4-Hydroxycyclohexanecarboxylic acid

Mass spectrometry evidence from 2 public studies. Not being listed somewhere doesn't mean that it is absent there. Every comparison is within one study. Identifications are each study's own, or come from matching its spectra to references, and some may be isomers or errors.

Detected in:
feces (Homo sapiens with microbial community) [1 study]
urine (Mus musculus with Anaerostipes sp.) [1 study]
urine (Mus musculus with Citrobacter portucalensis) [1 study]